Changes in polysome-associated proteins in human Huh7 cells 4 h after poliovirus infection (1 to 190 of 381)

Polysomes from human Huh7 hepatoma cells infected with poliovirus for 4 hours, the latest time point examined, were compared with those from mock-infected cells. Poliovirus translates its genome from an internal ribosome entry site (IRES) helped by host RNA-binding proteins, while its proteases cleave host factors needed for cap-dependent translation.

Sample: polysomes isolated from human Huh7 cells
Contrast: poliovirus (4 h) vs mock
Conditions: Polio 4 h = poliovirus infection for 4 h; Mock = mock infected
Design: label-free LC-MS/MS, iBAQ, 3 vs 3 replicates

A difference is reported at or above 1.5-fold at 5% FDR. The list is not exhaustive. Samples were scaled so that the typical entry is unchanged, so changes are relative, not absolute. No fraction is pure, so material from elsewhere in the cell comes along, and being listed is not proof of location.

Of 888 proteins compared, 194 were higher and 187 lower in “Polio 4 h” than in “Mock”.

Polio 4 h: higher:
Genome polyprotein (P03300) from Poliovirus type 1: 1400-fold, 3/3 agree, q=9e-05; Heterogeneous nuclear ribonucleoprotein U-like protein 2 (HNRNPUL2): 56-fold, 3/3 agree, q=0.0001; Serine/arginine-rich splicing factor 10 (SRSF10): 49-fold, 3/3 agree, q=2e-05; Heat shock protein beta-1 (HSPB1): 45-fold, 3/3 agree, q=7e-06; Tumor protein D54 (TPD52L2): 29-fold, 3/3 agree, q=0.005; Polypyrimidine tract-binding protein 2 (PTBP2): 27-fold, 3/3 agree, q=0.0001; Fibronectin type III domain-containing protein 3B (FNDC3B): 23-fold, 3/3 agree, q=0.0004; Lanosterol 14-alpha demethylase (CYP51A1): 23-fold, 3/3 agree, q=0.0002; Torsin-4A (TOR4A): 22-fold, 3/3 agree, q=0.003; Transitional endoplasmic reticulum ATPase (VCP): 14-fold, 3/3 agree, q=0.04; DnaJ homolog subfamily C member 10 (DNAJC10): 14-fold, 3/3 agree, q=0.004; Ubiquitin-ribosomal protein eL40 fusion protein (UBA52/UBC): 14-fold, 3/3 agree, q=0.0002; RNA-binding protein Raly (RALY): 13-fold, 3/3 agree, q=0.0002; Heterogeneous nuclear ribonucleoproteins C1/C2 (HNRNPC): 13-fold, 3/3 agree, q=0.0003.
Dual specificity protein phosphatase 9 (DUSP9): 13-fold, 3/3 agree, q=0.0001; RNA-binding protein 25 (RBM25): 10-fold, 3/3 agree, q=0.005; Transformer-2 protein homolog beta (TRA2B): 10-fold, 3/3 agree, q=0.0002; FAS-associated factor 2 (FAF2): 8.9-fold, 3/3 agree, q=0.003; Serine/arginine-rich splicing factor 7 (SRSF7): 8.4-fold, 3/3 agree, q=0.001; Ribosome production factor 2 homolog (RPF2): 8.1-fold, 3/3 agree, q=0.0001; Double-stranded RNA-specific adenosine deaminase (ADAR): 8-fold, 3/3 agree, q=7e-05; D-3-phosphoglycerate dehydrogenase (PHGDH): 7.7-fold, 3/3 agree, q=0.04; Ribosome biogenesis protein BOP1 (BOP1): 7.4-fold, 3/3 agree, q=0.002; DnaJ homolog subfamily B member 1 (DNAJB1): 6.8-fold, 3/3 agree, q=0.006; Bcl-2-associated transcription factor 1 (BCLAF1): 6.4-fold, 3/3 agree, q=0.003; Poly(rC)-binding protein 2 (PCBP2): 6.3-fold, 3/3 agree, q=0.0002; TAR DNA-binding protein 43 (TARDBP): 6.2-fold, 3/3 agree, q=0.004; Cleavage and polyadenylation specificity factor subunit 6 (CPSF6): 6.1-fold, 3/3 agree, q=0.002.
Mitogen-activated protein kinase kinase kinase 20 (MAP3K20): 5.8-fold, 2/2 agree, q=0.01; Periodic tryptophan protein 2 homolog (PWP2): 5.7-fold, 3/3 agree, q=0.04; Protein dpy-30 homolog (DPY30): 5.7-fold, 3/3 agree, q=0.008; H/ACA ribonucleoprotein complex subunit 2 (NHP2): 5.6-fold, 3/3 agree, q=0.0004; Extended synaptotagmin-1 (ESYT1): 5.6-fold, 3/3 agree, q=0.0002; Histone-lysine N-methyltransferase NSD2 (NSD2): 5.5-fold, 3/3 agree, q=0.004; Serine/threonine-protein kinase VRK2 (VRK2): 5.5-fold, 3/3 agree, q=0.004; Stearoyl-CoA desaturase (SCD): 5.4-fold, 3/3 agree, q=0.02; Importin subunit alpha-3 (KPNA4): 5.4-fold, 3/3 agree, q=0.04; Electron transfer flavoprotein subunit beta (ETFB): 5.3-fold, 3/3 agree, q=0.0001; Serine/threonine-protein kinase PRP4 homolog (PRP4K): 5.2-fold, 3/3 agree, q=0.0006; Protein DEK (DEK): 5-fold, 3/3 agree, q=0.003; Heterogeneous nuclear ribonucleoprotein A3 (HNRNPA3): 4.9-fold, 3/3 agree, q=9e-05; Heterogeneous nuclear ribonucleoprotein L (HNRNPL): 4.6-fold, 3/3 agree, q=9e-05.
Serine/arginine repetitive matrix protein 1 (SRRM1): 4.6-fold, 3/3 agree, q=0.0003; Protein RRP5 homolog (PDCD11): 4.5-fold, 3/3 agree, q=0.0003; Protein SON (SON): 4.3-fold, 3/3 agree, q=0.003; Mitochondrial carrier homolog 2 (MTCH2): 4.2-fold, 3/3 agree, q=0.03; Nucleolar and coiled-body phosphoprotein 1 (NOLC1): 4.2-fold, 3/3 agree, q=0.001; Ribosome biogenesis regulatory protein homolog (RRS1): 4.2-fold, 3/3 agree, q=0.0001; General transcription factor II-I (GTF2I): 4.2-fold, 3/3 agree, q=0.005; Small nuclear ribonucleoprotein Sm D1 (SNRPD1): 4.2-fold, 3/3 agree, q=0.006; THO complex subunit 3 (THOC3): 4.1-fold, 3/3 agree, q=0.005; Peptidyl-prolyl cis-trans isomerase G (PPIG): 4.1-fold, 3/3 agree, q=0.007; Protein MAK16 homolog (MAK16): 4-fold, 3/3 agree, q=0.02; Nucleolar transcription factor 1 (UBTF): 4-fold, 3/3 agree, q=0.0007; Agouti-signaling protein (ASIP): 4-fold, 3/3 agree, q=0.02; MKI67 FHA domain-interacting nucleolar phosphoprotein (NIFK): 3.9-fold, 3/3 agree, q=0.004.
Transducin beta-like protein 3 (TBL3): 3.9-fold, 3/3 agree, q=0.004; Cell cycle and apoptosis regulator protein 2 (CCAR2): 3.8-fold, 3/3 agree, q=0.003; U5 small nuclear ribonucleoprotein 40 kDa protein (SNRNP40): 3.8-fold, 3/3 agree, q=0.002; Apoptotic chromatin condensation inducer in the nucleus (ACIN1): 3.8-fold, 3/3 agree, q=0.0006; Thyroid hormone receptor-associated protein 3 (THRAP3): 3.7-fold, 3/3 agree, q=0.005; Zinc finger CCCH domain-containing protein 18 (ZC3H18): 3.6-fold, 3/3 agree, q=0.01; Pre-B-cell leukemia transcription factor-interacting protein 1 (PBXIP1): 3.6-fold, 3/3 agree, q=0.01; Serine/arginine-rich splicing factor 1 (SRSF1): 3.6-fold, 3/3 agree, q=0.0008; NADPH--cytochrome P450 reductase (POR): 3.5-fold, 3/3 agree, q=0.01; T-complex protein 1 subunit theta (CCT8): 3.5-fold, 2/2 agree, q=0.01; Nucleolar protein 58 (NOP58): 3.4-fold, 3/3 agree, q=0.0002; H/ACA ribonucleoprotein complex subunit DKC1 (DKC1): 3.3-fold, 3/3 agree, q=0.001; Collagen alpha-2(IV) chain (COL4A2): 3.3-fold, 3/3 agree, q=0.02; U1 small nuclear ribonucleoprotein 70 kDa (SNRNP70): 3.3-fold, 3/3 agree, q=0.002.
p21-activated protein kinase-interacting protein 1 (PAK1IP1): 3.2-fold, 3/3 agree, q=0.04; Glycine--tRNA ligase (GARS1): 3.2-fold, 3/3 agree, q=0.0003; 60S ribosome subunit biogenesis protein NIP7 homolog (NIP7): 3.2-fold, 3/3 agree, q=0.0007; H/ACA ribonucleoprotein complex subunit 3 (NOP10): 3.2-fold, 3/3 agree, q=0.006; RNA-binding protein 8A (RBM8A): 3.2-fold, 3/3 agree, q=0.004; Vesicular integral-membrane protein VIP36 (LMAN2): 3.2-fold, 3/3 agree, q=0.003; Cytochrome b5 type B (CYB5B): 3.2-fold, 3/3 agree, q=0.0008; Heterogeneous nuclear ribonucleoprotein R (HNRNPR): 3.1-fold, 3/3 agree, q=0.0002; Pumilio homolog 3 (PUM3): 3.1-fold, 3/3 agree, q=0.002; Interleukin enhancer-binding factor 2 (ILF2): 3.1-fold, 3/3 agree, q=0.0004; Annexin A2 (ANXA2/ANXA2P2): 3-fold, 3/3 agree, q=0.05; Heterogeneous nuclear ribonucleoproteins A2/B1 (HNRNPA2B1): 3-fold, 3/3 agree, q=0.003; Mediator of DNA damage checkpoint protein 1 (MDC1): 3-fold, 3/3 agree, q=0.04.

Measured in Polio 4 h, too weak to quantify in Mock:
Cold shock domain-containing protein E1 (CSDE1): 3/3 replicates; Serine/arginine-rich splicing factor 9 (SRSF9): 3/3 replicates; E3 ubiquitin-protein ligase AMFR (AMFR): 3/3 replicates; Nuclear valosin-containing protein-like (NVL/BCAT2): 3/3 replicates; Hypermethylated in cancer 2 protein (HIC2): 3/3 replicates; Ribosome production factor 1 (RPF1): 3/3 replicates; 26S proteasome non-ATPase regulatory subunit 14 (PSMD14): 3/3 replicates; Splicing factor 3B subunit 4 (SF3B4): 3/3 replicates; PAX3- and PAX7-binding protein 1 (PAXBP1): 3/3 replicates; Emerin (EMD): 3/3 replicates; NF-kappa-B-repressing factor (NKRF): 3/3 replicates; S-adenosylhomocysteine hydrolase-like protein 1 (AHCYL1): 3/3 replicates; Integrator complex assembly factor BRAT1 (BRAT1): 3/3 replicates.

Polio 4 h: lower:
Large ribosomal subunit protein eL29 (RPL29): 56-fold, 3/3 agree, q=0.002; Myosin-10 (MYH10): 30-fold, 3/3 agree, q=0.003; Ras GTPase-activating protein-binding protein 1 (G3BP1): 25-fold, 3/3 agree, q=9e-05; Ubiquitin carboxyl-terminal hydrolase 10 (USP10): 23-fold, 3/3 agree, q=0.0005; Actin-related protein 3 (ACTR3): 23-fold, 2/2 agree, q=0.0005; Villin-1 (VIL1): 20-fold, 3/3 agree, q=0.0002; Pericentriolar material 1 protein (PCM1): 14-fold, 2/2 agree, q=0.03; Coronin-1C (CORO1C): 13-fold, 2/2 agree, q=0.001; Tropomyosin alpha-4 chain (TPM4): 12-fold, 3/3 agree, q=0.0001; Actin gamma 1 (ACTG1): 11-fold, 3/3 agree, q=0.0005; Regulator of nonsense transcripts 1 (UPF1): 9.7-fold, 3/3 agree, q=0.0001.
Caprin-1 (CAPRIN1): 8.6-fold, 3/3 agree, q=0.0002; Midasin (MDN1): 7.3-fold, 3/3 agree, q=0.003; Prohibitin-2 (PHB2): 6.8-fold, 3/3 agree, q=7e-05; Fibronectin (FN1): 6.5-fold, 3/3 agree, q=0.0004; Beta-actin-like protein 2 (ACTBL2): 6.2-fold, 2/2 agree, q=0.0002; Stalled ribosome sensor GCN1 (GCN1): 6.1-fold, 3/3 agree, q=0.02; Phenylalanine--tRNA ligase beta subunit (FARSB): 5.9-fold, 3/3 agree, q=9e-05; Actin beta (ACTB): 5.9-fold, 2/2 agree, q=0.0007; Nuclear RNA export factor 1 (NXF1): 5.8-fold, 2/2 agree, q=0.01; DNA-dependent protein kinase catalytic subunit (PRKDC): 5.6-fold, 3/3 agree, q=9e-05; Eukaryotic translation initiation factor 3 subunit M (EIF3M): 5.6-fold, 3/3 agree, q=0.0007.
Developmentally-regulated GTP-binding protein 1 (DRG1): 5.4-fold, 3/3 agree, q=0.002; Ataxin-2-like protein (ATXN2L): 5.1-fold, 3/3 agree, q=0.0004; Ubiquitin-associated protein 2-like (UBAP2L): 5.1-fold, 2/2 agree, q=0.006; Small ribosomal subunit protein uS19 (RPS15): 5-fold, 3/3 agree, q=0.003; Phenylalanine--tRNA ligase alpha subunit (FARSA): 4.8-fold, 3/3 agree, q=0.0001; ATPase family AAA domain-containing protein 3B (ATAD3B): 4.6-fold, 3/3 agree, q=0.01; Heterogeneous nuclear ribonucleoprotein M (HNRNPM): 4.5-fold, 3/3 agree, q=0.0005; Vigilin (HDLBP): 4.3-fold, 3/3 agree, q=0.0001; Prohibitin 1 (PHB1): 4.2-fold, 3/3 agree, q=0.0003; Ribosomal protein S6 kinase alpha-3 (RPS6KA3): 4.2-fold, 3/3 agree, q=0.004; 14-3-3 protein zeta/delta (YWHAZ): 4.1-fold, 2/2 agree, q=0.007.
14-3-3 protein epsilon (YWHAE): 4.1-fold, 2/2 agree, q=0.003; Tubulin beta-4A chain (TUBB4A): 4.1-fold, 3/3 agree, q=0.05; Eukaryotic translation initiation factor 2D (EIF2D): 4-fold, 3/3 agree, q=0.003; Eukaryotic translation initiation factor 3 subunit D (EIF3D): 4-fold, 3/3 agree, q=0.0007; Large ribosomal subunit protein eL43 (RPL37A): 3.9-fold, 3/3 agree, q=0.0003; Protein LSM12 (LSM12): 3.9-fold, 2/2 agree, q=0.003; Exportin-1 (XPO1): 3.8-fold, 3/3 agree, q=0.009; Large ribosomal subunit protein eL32 (RPL32): 3.8-fold, 3/3 agree, q=0.02; Eukaryotic translation initiation factor 3 subunit E (EIF3E): 3.7-fold, 3/3 agree, q=0.002; RNA-binding protein 14 (RBM14): 3.7-fold, 3/3 agree, q=0.0003; Eukaryotic translation initiation factor 3 subunit C (EIF3C/EIF3CL): 3.6-fold, 3/3 agree, q=0.001.
Protein transport protein Sec61 subunit alpha isoform 1 (SEC61A1): 3.6-fold, 3/3 agree, q=0.002; Myosin regulatory light chain 12A (MYL12A/MYL12B/MYL9): 3.6-fold, 3/3 agree, q=0.02; Protein PRRC2C (PRRC2C): 3.5-fold, 3/3 agree, q=0.008; Coatomer subunit beta (COPB1): 3.5-fold, 3/3 agree, q=0.006; Unconventional myosin-Ib (MYO1B): 3.4-fold, 3/3 agree, q=0.0002; Prolyl 4-hydroxylase subunit alpha-1 (P4HA1): 3.4-fold, 3/3 agree, q=0.006; Integrin alpha-V (ITGAV): 3.4-fold, 3/3 agree, q=0.02; La-related protein 4 (LARP4): 3.3-fold, 3/3 agree, q=0.0009; Integrin beta-1 (ITGB1): 3.3-fold, 3/3 agree, q=0.007; Transcription initiation factor TFIID subunit 4 (TAF4): 3.2-fold, 3/3 agree, q=0.02; 7-dehydrocholesterol reductase (DHCR7): 3.2-fold, 3/3 agree, q=0.01.
Small ribosomal subunit protein uS17 (RPS11): 3.2-fold, 3/3 agree, q=0.0007; Eukaryotic translation initiation factor 3 subunit B (EIF3B): 3.2-fold, 2/2 agree, q=0.004; Unconventional myosin-Ic (MYO1C): 3.1-fold, 3/3 agree, q=0.002; 5'-3' exoribonuclease 2 (XRN2): 3.1-fold, 3/3 agree, q=0.04; DNA ligase 3 (LIG3): 3.1-fold, 2/2 agree, q=0.02; ATP-dependent RNA helicase DDX54 (DDX54): 3.1-fold, 3/3 agree, q=0.009; Small ribosomal subunit protein uS7 (RPS5): 3-fold, 3/3 agree, q=0.003; Cullin-associated NEDD8-dissociated protein 1 (CAND1): 3-fold, 3/3 agree, q=0.03; DNA replication licensing factor MCM6 (MCM6): 3-fold, 2/2 agree, q=0.04; Small ribosomal subunit protein uS12 (RPS23): 3-fold, 3/3 agree, q=0.006; Small ribosomal subunit protein eS27 (RPS27): 3-fold, 3/3 agree, q=0.003.
Ras GTPase-activating protein-binding protein 2 (G3BP2): 2.9-fold, 3/3 agree, q=0.006; DNA topoisomerase 2-beta (TOP2B): 2.8-fold, 3/3 agree, q=0.04; Large ribosomal subunit protein uL24 (RPL26): 2.8-fold, 3/3 agree, q=0.007; Tubulin alpha-1B chain (TUBA1B): 2.8-fold, 3/3 agree, q=0.0005; Melanoma-associated antigen B2 (MAGEB2): 2.8-fold, 3/3 agree, q=0.03; Large ribosomal subunit protein uL29 (RPL35): 2.8-fold, 3/3 agree, q=0.02; Probable ATP-dependent RNA helicase DDX6 (DDX6): 2.8-fold, 3/3 agree, q=0.001; Coatomer subunit beta' (COPB2): 2.7-fold, 3/3 agree, q=0.004; Ubiquitin-ribosomal protein eS31 fusion protein (RPS27A): 2.7-fold, 3/3 agree, q=0.001; Probable ATP-dependent RNA helicase DDX17 (DDX17): 2.7-fold, 3/3 agree, q=0.004; Cytoplasmic dynein 1 heavy chain 1 (DYNC1H1): 2.6-fold, 3/3 agree, q=0.01.
Protein yippee-like 5 (YPEL5): 2.6-fold, 3/3 agree, q=0.003; Small ribosomal subunit protein eS26 (RPS26/RPS26P11): 2.6-fold, 3/3 agree, q=0.002; DNA replication licensing factor MCM4 (MCM4): 2.6-fold, 2/2 agree, q=0.05; Small ribosomal subunit protein uS11 (RPS14): 2.5-fold, 3/3 agree, q=0.001; FMR1-interacting protein NUFIP2 (NUFIP2): 2.5-fold, 3/3 agree, q=0.003.

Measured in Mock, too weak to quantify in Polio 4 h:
Flap endonuclease 1 (FEN1): 3/3 replicates; Heterogeneous nuclear ribonucleoprotein F (HNRNPF): 3/3 replicates; Eukaryotic translation initiation factor 3 subunit H (EIF3H): 3/3 replicates; Endoplasmic reticulum-Golgi intermediate compartment protein 1 (ERGIC1): 3/3 replicates; Beta-galactosidase (GLB1): 3/3 replicates; Src substrate cortactin (CTTN): 3/3 replicates; Tubulin beta-2A chain (TUBB2A): 3/3 replicates; Prolyl 4-hydroxylase subunit alpha-2 (P4HA2): 3/3 replicates; COP9 signalosome complex subunit 3 (COPS3): 3/3 replicates; Ran GTPase-activating protein 1 (RANGAP1): 3/3 replicates; DNA-directed RNA polymerase I subunit RPA49 (POLR1E): 3/3 replicates; MAP7 domain-containing protein 1 (MAP7D1): 3/3 replicates.

Known poliovirus IRES trans-acting factors, including PCBP2, the La protein (SSB) and polypyrimidine tract-binding proteins, are gained, along with the viral polyprotein, chaperones such as VCP, HSPB1, DNAJB1 and DNAJC10, and many nuclear splicing proteins. Stress-granule proteins G3BP1, USP10 and caprin-1 are strongly reduced, as are eIF3 subunits, UPF1 and MOV10. Several core ribosomal proteins score lower, which may partly reflect the large gain of non-ribosomal proteins in the fraction rather than loss from ribosomes.